== CHLRE_02g141400v5, phosphoenolpyruvate carboxykinase (ATP) in Chlamydomonas reinhardtii ==

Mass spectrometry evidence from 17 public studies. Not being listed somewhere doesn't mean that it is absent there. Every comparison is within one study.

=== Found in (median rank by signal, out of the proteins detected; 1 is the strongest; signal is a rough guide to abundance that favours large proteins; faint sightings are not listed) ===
• cultured cells; rank 220 of 2400 (14 studies, middle half 58 to 480)

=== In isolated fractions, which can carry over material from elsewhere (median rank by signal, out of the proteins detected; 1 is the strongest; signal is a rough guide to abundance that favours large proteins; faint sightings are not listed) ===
• flagella, membrane and matrix; rank 42 of 560 (1 study)
• cultured cells, thylakoids; rank 99 of 2200 (1 study)
• cultured cells, extracellular vesicles; rank 220 of 1400 (1 study)

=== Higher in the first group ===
• Chlamydomonas reinhardtii CC-4349 cells grown photoautotrophically | very low CO2 (24 h) vs high CO2, in wild type | 3.1-fold (n=6)